Bos taurus CTSF – Cathepsin F

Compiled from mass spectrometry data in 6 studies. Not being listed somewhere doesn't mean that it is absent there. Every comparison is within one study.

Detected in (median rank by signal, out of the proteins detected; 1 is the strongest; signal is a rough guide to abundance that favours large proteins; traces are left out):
- sperm: no. 140 of 1700 (3 studies, 88 to 180)
- vitreous humor: no. 480 of 1200 (1 study)
- anterior pituitary: no. 2200 of 3800 (1 study)
- kidney: no. 3000 of 5200 (1 study)

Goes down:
- anterior pituitary gland of 21-week-old Angus heifer calves; high plane of nutrition vs moderate plane of nutrition: 2.2× (n=12)